I79_015397 (DNA topoisomerase I) in Cricetulus griseus

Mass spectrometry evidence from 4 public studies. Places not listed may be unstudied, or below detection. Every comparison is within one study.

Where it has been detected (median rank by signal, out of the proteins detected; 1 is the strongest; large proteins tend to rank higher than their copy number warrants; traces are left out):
CHO-K1GS cells — #250 of 4700 (1 study)
CHO-K1 cells — #300 of 3700 (4 studies, 160 to 870)

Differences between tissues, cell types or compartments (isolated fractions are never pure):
small extracellular vesicles vs microvesicles, logarithmic phase, in Cricetulus griseus CHO-K1 cells: quantified only in EV log phase (n=2)
small extracellular vesicles vs microvesicles, late death phase, in Cricetulus griseus CHO-K1 cells: 35-fold lower (n=2)